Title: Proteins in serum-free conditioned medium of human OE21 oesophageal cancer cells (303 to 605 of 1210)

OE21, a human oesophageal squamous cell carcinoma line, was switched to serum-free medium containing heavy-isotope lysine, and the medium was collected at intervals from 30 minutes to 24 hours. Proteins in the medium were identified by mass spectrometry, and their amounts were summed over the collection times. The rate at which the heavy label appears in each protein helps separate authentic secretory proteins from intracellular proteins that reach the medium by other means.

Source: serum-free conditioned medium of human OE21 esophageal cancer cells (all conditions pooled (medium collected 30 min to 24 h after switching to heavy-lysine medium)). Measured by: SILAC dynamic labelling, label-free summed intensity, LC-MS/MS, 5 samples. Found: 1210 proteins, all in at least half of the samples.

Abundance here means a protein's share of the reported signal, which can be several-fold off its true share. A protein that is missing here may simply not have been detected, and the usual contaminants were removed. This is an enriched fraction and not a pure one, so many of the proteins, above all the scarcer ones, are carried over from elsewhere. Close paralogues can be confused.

SRP14: 0.06%, detected in 4 of 5, usual location: cytoplasm; SRRT: 0.06%, usual location: nucleus and nucleoplasm; EIF3D: 0.06%, usual location: cytoplasm; GSR: 0.06%, usual location: mitochondrion and cytoplasm; WDR1: 0.06%, usual location: cytoplasm and cytoskeleton; NUMA1: 0.059%, usual location: nucleus and nucleoplasm; DNAJA1: 0.059%, usual location: membrane and cytoplasm; SRSF7: 0.059%, detected in 4 of 5, usual location: nucleus and cytoplasm; SERPINB1: 0.059%, usual location: secreted and cytoplasm; RPL29: 0.059%, usual location: cytoplasm; RPL10A: 0.058%, usual location: cytoplasm; TNKS1BP1: 0.058%, usual location: nucleus and cytoplasm; ILF2: 0.058%, usual location: nucleus and nucleolus; CLTC: 0.056%, usual location: cytoplasmic vesicle membrane and membrane; RDX: 0.056%, usual location: cell membrane and cytoplasm; HNRNPR: 0.056%, usual location: nucleus and microsome; ARCN1: 0.056%, usual location: cytoplasm and Golgi.
TXNRD1: 0.056%, usual location: cytoplasm and nucleus; MCM2: 0.055%, usual location: nucleus and chromosome; EIF2A: 0.055%; PTBP1: 0.055%, usual location: nucleus; BAG3: 0.055%, usual location: nucleus and cytoplasm; TBCA: 0.055%, usual location: cytoplasm and cytoskeleton; SF1: 0.054%, usual location: nucleus; SUPT16H: 0.054%, usual location: nucleus and chromosome; DIS3: 0.054%, usual location: cytoplasm and nucleus; EDF1: 0.053%, usual location: cytoplasm and nucleus; HNRNPH3: 0.053%, usual location: nucleus; CHCHD2/CHCHD2P9: 0.053%, usual location: nucleus and mitochondrion; GARS1: 0.053%, usual location: cytoplasm and cell projection; PFKM: 0.053%, usual location: cytoplasm; PSMD2: 0.052%; PCNA: 0.052%, usual location: nucleus; TXNL1: 0.052%, usual location: cytoplasm and nucleus.
BUB3: 0.051%, usual location: nucleus and chromosome; DDX17: 0.051%, usual location: nucleus and nucleolus; COPB2: 0.051%, usual location: cytoplasm and cytosol; RPL27A: 0.051%, usual location: cytoplasm; PAK2: 0.051%, usual location: cytoplasm and nucleus; SNRNP70: 0.051%, usual location: nucleus and nucleoplasm; RPS17: 0.05%, usual location: cytoplasm and nucleus; DNAJB1: 0.049%, usual location: cytoplasm and nucleus; RPL13: 0.049%, usual location: cytoplasm; RPL23: 0.049%, usual location: cytoplasm; ERP29: 0.048%, usual location: endoplasmic reticulum and melanosome; UBE2L3: 0.048%, usual location: nucleus and cytoplasm; SF3A3: 0.048%, usual location: nucleus; QSOX1: 0.048%, usual location: Golgi and secreted; FEN1: 0.047%, usual location: nucleus and nucleolus; SEPTIN9: 0.047%, usual location: cytoplasm and cytoskeleton; TUBB3: 0.047%, usual location: cytoplasm and cytoskeleton.
SUGT1: 0.047%, usual location: cytoplasm and nucleus; RPS7: 0.047%, usual location: cytoplasm and cytoskeleton; TRA2B: 0.047%, usual location: nucleus; HNRNPM: 0.046%, usual location: nucleus and nucleolus; SPTBN1: 0.046%, usual location: cytoplasm and cytoskeleton; RPS4X: 0.046%, usual location: cytoplasm and nucleus; SF3B3: 0.045%, usual location: nucleus; IFI16: 0.045%, usual location: nucleus and cytoplasm; PSMA7: 0.045%, usual location: cytoplasm and nucleus; SEPTIN11: 0.045%, usual location: cytoplasm and cytoskeleton; RPS5: 0.045%, usual location: cytoplasm and nucleus; SAFB: 0.045%, usual location: nucleus; DYNC1I2: 0.044%, usual location: cytoplasm and cytoskeleton; LASP1: 0.044%, usual location: cytoplasm and cell cortex; TUBA1C: 0.044%, detected in 4 of 5, usual location: cytoplasm and cytoskeleton; RPS15A: 0.044%, usual location: cytoplasm and nucleus; HARS1: 0.044%, usual location: cytoplasm.
PABPC4: 0.043%, usual location: cytoplasm; SEPTIN7: 0.043%, usual location: cytoplasm and chromosome; CHMP4B: 0.043%, usual location: cytoplasm and cytosol; HSP90B1: 0.043%, usual location: endoplasmic reticulum and sarcoplasmic reticulum lumen; TRIM28: 0.043%, usual location: nucleus; GLRX3: 0.043%, usual location: cytoplasm and cytosol; STAT1: 0.042%, usual location: cytoplasm and nucleus; NASP: 0.042%, usual location: cytoplasm and nucleus; LUC7L2: 0.042%, usual location: nucleus and nucleoplasm; CAST: 0.042%; TMA7: 0.042%; RBM8A: 0.042%, usual location: nucleus and cytoplasm; PAICS: 0.042%; SF3B1: 0.042%, usual location: nucleus; PGAM1: 0.042%; EIF3H: 0.041%, usual location: cytoplasm; EGFR: 0.041%, usual location: cell membrane and endoplasmic reticulum.
RPL26: 0.041%, usual location: cytoplasm; SAE1: 0.041%, usual location: nucleus; SF3B2: 0.041%, usual location: nucleus; FHL1: 0.041%, usual location: cytoplasm and nucleus; SNRPD1: 0.04%, usual location: cytoplasm and cytosol; FARSB: 0.04%, usual location: cytoplasm; API5: 0.04%, usual location: nucleus and cytoplasm; UBE2N/UBE2NL: 0.04%, usual location: nucleus and cytoplasm; CDV3: 0.04%, usual location: cytoplasm; RPS23: 0.039%, usual location: cytoplasm and cytosol; PRKCSH: 0.039%, usual location: endoplasmic reticulum; RPS24: 0.039%, usual location: cytoplasm and nucleus; MAGOH/MAGOHB: 0.038%, usual location: nucleus and cytoplasm; CSTB: 0.038%, usual location: cytoplasm and nucleus; IGF2BP3: 0.038%, usual location: nucleus and cytoplasm; DDX5: 0.038%, usual location: nucleus and nucleolus; NMT1: 0.038%, usual location: cytoplasm and cytosol.
PYGL: 0.038%, usual location: cytoplasm and cytosol; MCM3: 0.038%, usual location: nucleus and chromosome; RCC1: 0.038%, usual location: nucleus and chromosome; EIF2S2: 0.037%, usual location: cytoplasm and cytosol; DNAJB4: 0.037%, usual location: cytoplasm and cell membrane; DDX6: 0.037%, usual location: cytoplasm and p-body; GSPT1: 0.037%; BTF3: 0.037%, usual location: cytoplasm and nucleus; SMC3: 0.037%, usual location: nucleus and chromosome; UBE2M: 0.037%; EIF4H: 0.036%, detected in 4 of 5, usual location: cytoplasm and perinuclear region; DDX21: 0.036%, usual location: nucleus and nucleolus; EIF3G: 0.036%, usual location: cytoplasm and nucleus; AHSA1: 0.036%, usual location: cytoplasm and cytosol; S100A2: 0.035%; HNRNPUL1: 0.035%, usual location: nucleus; DNAJB11: 0.035%, usual location: endoplasmic reticulum.
CRMP1: 0.035%, usual location: cytoplasm and cytoskeleton; EIF3B: 0.035%, usual location: cytoplasm and stress granule; TPI1: 0.035%, detected in 4 of 5, usual location: cytoplasm; KHDRBS1/KHDRBS2: 0.035%, usual location: nucleus and cytoplasm; MTHFD1: 0.035%, usual location: cytoplasm; NPLOC4: 0.035%, usual location: cytoplasm and cytosol; LRRFIP1: 0.034%, usual location: nucleus and cytoplasm; SNRPN/SNRPB: 0.034%, usual location: nucleus; RECQL: 0.034%, usual location: nucleus; DNAJC8: 0.034%, usual location: nucleus; CLTA: 0.034%, usual location: cytoplasmic vesicle membrane and membrane; ARPC2: 0.034%, usual location: cytoplasm and cytoskeleton; TAF15: 0.034%, usual location: nucleus and cytoplasm; RPL14: 0.034%, usual location: cytoplasm; ACLY: 0.034%, usual location: cytoplasm and cytosol; PPP2R1A: 0.033%, usual location: cytoplasm and nucleus; PRDX5: 0.033%, usual location: mitochondrion and cytoplasm.
NAA10: 0.033%, usual location: cytoplasm and nucleus; GTF2F2: 0.033%, usual location: nucleus; DNAJA2: 0.033%, usual location: membrane; NAA50: 0.033%, usual location: cytoplasm and nucleus; DNMT1: 0.033%, usual location: nucleus; YWHAB: 0.033%, usual location: cytoplasm and melanosome; LAMA3: 0.032%, usual location: secreted and extracellular space; MCM4: 0.032%, usual location: nucleus and chromosome; RPL31: 0.032%, usual location: cytoplasm; HSPD1: 0.032%, usual location: mitochondrion; ADH7: 0.031%, usual location: cytoplasm; RPL36A/RPL36AL: 0.031%, usual location: cytoplasm; TRIM16: 0.031%, usual location: cytoplasm; EIF3C/EIF3CL: 0.031%, usual location: cytoplasm; EIF2S1: 0.031%, usual location: cytoplasm and stress granule; CRKL: 0.031%; VARS1: 0.031%.
PSMB4: 0.031%, usual location: cytoplasm and nucleus; USP5: 0.031%, usual location: cytoplasm and stress granule; PABPN1: 0.031%, usual location: nucleus and cytoplasm; CTSB: 0.03%, usual location: lysosome and melanosome; LAD1: 0.03%, usual location: secreted and extracellular space; EIF4A3: 0.03%, usual location: nucleus and cytoplasm; SORD: 0.03%, usual location: mitochondrion and cell projection; ABI1: 0.03%, usual location: cytoplasm and nucleus; PPFIA1: 0.03%, usual location: cytoplasm and cell cortex; ABCE1: 0.03%, usual location: cytoplasm and mitochondrion; NUCB1: 0.03%, usual location: Golgi and cytoplasm; WDR5: 0.03%, usual location: nucleus; FHL2: 0.029%, usual location: cytoplasm and nucleus; VPS26A: 0.029%, usual location: cytoplasm and endosome membrane; AKR1C3: 0.029%, usual location: cytoplasm; TALDO1: 0.029%, usual location: nucleus and cytoplasm; RNH1: 0.029%, usual location: cytoplasm and nucleus.
CMAS: 0.029%, usual location: nucleus; TARDBP: 0.029%, usual location: nucleus and cytoplasm; VAPB: 0.029%, usual location: endoplasmic reticulum; SMC1A: 0.029%, usual location: nucleus and chromosome; RPS15: 0.028%, usual location: cytoplasm; PSMC4: 0.028%, usual location: cytoplasm and nucleus; RBBP7/RBBP4: 0.028%, usual location: nucleus; LRRC47: 0.028%; RPL37A: 0.028%, usual location: cytoplasm; MCM6: 0.028%, usual location: nucleus and chromosome; PIN4: 0.028%, usual location: nucleus and nucleolus; HINT1: 0.028%, usual location: cytoplasm and nucleus; LGALS3: 0.028%, usual location: cytoplasm and nucleus; PSMA1: 0.027%, usual location: cytoplasm and nucleus; TES: 0.027%, usual location: cytoplasm and cell junction; CIAPIN1: 0.027%, usual location: cytoplasm and nucleus; RNMT: 0.027%, usual location: nucleus.
PMM2: 0.027%, usual location: cytoplasm; AHNAK2: 0.027%, usual location: nucleus; JPT1: 0.027%, usual location: nucleus and cytoplasm; BUD31: 0.027%, usual location: nucleus; PSMA2: 0.027%, usual location: cytoplasm and nucleus; YBX3: 0.027%, detected in 4 of 5, usual location: cytoplasm and nucleus; CBR1: 0.026%, usual location: cytoplasm; TJP2: 0.026%, usual location: cell junction and adherens junction; RPL35: 0.026%, usual location: cytoplasm; EIF4A2: 0.026%; PPP2R2A: 0.026%; NDRG1: 0.026%, usual location: cytoplasm and cytosol; SUPT5H: 0.026%, usual location: nucleus; EIF5: 0.026%, usual location: cytoplasm; AKR1B1: 0.025%, usual location: cytoplasm; PCYT1A: 0.025%, usual location: cytoplasm and cytosol; HCFC1: 0.025%, usual location: cytoplasm and nucleus.
SLC7A5: 0.025%, usual location: apical cell membrane and cell membrane; H1-5: 0.025%, usual location: nucleus and chromosome; RPL38: 0.025%, usual location: cytoplasm; PSMC6: 0.025%, usual location: cytoplasm and nucleus; GNB2: 0.025%, usual location: cytoplasm and perinuclear region; DDX3X/DDX3Y: 0.025%, usual location: cell membrane and nucleus; PIN1: 0.025%, usual location: nucleus and cytoplasm; MTREX: 0.025%, usual location: nucleus and nucleoplasm; EIF3L: 0.025%, usual location: cytoplasm; CES1: 0.024%, usual location: endoplasmic reticulum and cytoplasm; DNAJC9: 0.024%, usual location: nucleus and cytoplasm; ARPC1A: 0.024%, usual location: cytoplasm and cytoskeleton; SERPINE1: 0.024%, detected in 4 of 5, usual location: secreted; PYM1: 0.024%, usual location: cytoplasm and nucleus; CKB: 0.024%, usual location: cytoplasm and cytosol; NIBAN2: 0.024%, usual location: cytoplasm and cytosol; METAP2: 0.024%, usual location: cytoplasm.
TMSB4X: 0.024%, usual location: cytoplasm and cytoskeleton; PSMB2: 0.024%, usual location: cytoplasm and nucleus; HSPA4L: 0.024%, usual location: cytoplasm and nucleus; JUP: 0.024%, usual location: cell junction and adherens junction; TCEA1: 0.024%, detected in 4 of 5, usual location: nucleus; CST3: 0.024%, detected in 4 of 5, usual location: secreted; STMN1: 0.024%, usual location: cytoplasm and cytoskeleton; SGTA: 0.024%, usual location: cytoplasm and nucleus; EIF1AD: 0.024%, usual location: nucleus; PAWR: 0.024%, usual location: cytoplasm and nucleus; SNRPC: 0.023%, usual location: nucleus; PRPF4: 0.023%, usual location: nucleus; LDHA: 0.023%, usual location: cytoplasm; ZRANB2: 0.023%, usual location: nucleus; PFDN6: 0.023%; ETF1: 0.023%, usual location: cytoplasm; IDH1: 0.022%, usual location: cytoplasm and cytosol.
RTF2: 0.022%, usual location: chromosome; NANS: 0.022%; LSM12: 0.022%, usual location: cytoplasm; TPR: 0.022%, detected in 3 of 5, usual location: nucleus and nuclear pore complex; RRBP1: 0.022%, usual location: endoplasmic reticulum; COPB1: 0.022%, usual location: cytoplasm and Golgi; CLIC1: 0.021%, usual location: nucleus and cytoplasm; RPL36: 0.021%, usual location: cytoplasm and cytosol; PSMB5: 0.021%, usual location: cytoplasm and nucleus; CAD: 0.021%, usual location: cytoplasm and nucleus; NOSIP: 0.021%, usual location: cytoplasm and nucleus; ARPC3: 0.021%, usual location: cytoplasm and cytoskeleton; CTNNA1: 0.021%, usual location: cytoplasm and cytoskeleton; ATXN2L: 0.021%, usual location: membrane and cytoplasm; CDC42: 0.021%, usual location: cell membrane and cytoplasm; RAE1: 0.021%, usual location: cytoplasm and nucleus; PSMD1: 0.021%.
VAPA: 0.02%, usual location: endoplasmic reticulum and cell membrane; DBNL: 0.02%, usual location: cytoplasm and cytoskeleton; SNRPD3: 0.02%, usual location: cytoplasm and cytosol; MAP2: 0.02%, usual location: cytoplasm and cytoskeleton; RHOA: 0.02%, usual location: cell membrane and cytoplasm; GART: 0.02%; MARS1: 0.02%, usual location: cytoplasm and cytosol; HK1: 0.02%, usual location: mitochondrion and cytoplasm; RAB7A: 0.02%, detected in 4 of 5, usual location: cytoplasmic vesicle and phagosome membrane; AGFG1: 0.02%, usual location: nucleus and cytoplasmic vesicle; PSMB7: 0.02%, usual location: cytoplasm and nucleus; MCM7: 0.02%, usual location: nucleus and chromosome; FASN: 0.02%, usual location: cytoplasm and melanosome; THBS1: 0.02%, usual location: secreted and cell surface; DAZAP1: 0.02%, usual location: cytoplasm and nucleus; H1-2/H1-4/H1-3/…: 0.02%, usual location: nucleus and chromosome; HDLBP: 0.019%, usual location: cytoplasm and nucleus.
KIF5B: 0.019%, usual location: cytoplasm and cytoskeleton; RPS14: 0.019%, usual location: cytoplasm and nucleus; JPT2: 0.019%, usual location: cytoplasm and nucleus; VASP: 0.019%, usual location: cytoplasm and cytoskeleton; GFPT1: 0.019%; PSMA3: 0.019%, usual location: cytoplasm and nucleus; DUT: 0.019%, usual location: nucleus and mitochondrion; SPINT1: 0.019%, detected in 4 of 5, usual location: secreted and cytoplasm; CTBP1: 0.019%, usual location: cytoplasm and nucleus; NUFIP2: 0.019%, usual location: nucleus and cytoplasm; RPL32: 0.019%, usual location: cytoplasm; PRPF19: 0.019%, detected in 4 of 5, usual location: nucleus and nucleoplasm; FAM50A: 0.019%, usual location: nucleus; RAB11A/RAB11B: 0.019%, usual location: cell membrane and endosome membrane; AK2: 0.019%, detected in 4 of 5, usual location: mitochondrion; H3C15/H3-4/H3-3A/…: 0.019%, detected in 3 of 5, usual location: nucleus and chromosome; PPIL4: 0.018%, usual location: nucleus.
PFKP: 0.018%, usual location: cytoplasm; EIF6: 0.018%, usual location: cytoplasm and nucleus; LMNB2: 0.018%, detected in 3 of 5, usual location: nucleus; PSMD3: 0.018%; SARG: 0.018%, usual location: cytoplasm; FN1: 0.018%, usual location: secreted and extracellular space; CTNNBL1: 0.018%, usual location: nucleus and cytoplasm; CCAR1: 0.018%, usual location: cytoplasm and perinuclear region; CLTB: 0.018%, usual location: cytoplasmic vesicle membrane and membrane; ZC3H15: 0.018%, usual location: cytoplasm and nucleus; RPSA: 0.018%, usual location: cell membrane and cytoplasm; S100A11: 0.018%, usual location: cytoplasm and nucleus; IRF6: 0.018%, usual location: nucleus and cytoplasm; PPP1R12A: 0.018%, usual location: cytoplasm and cytoskeleton.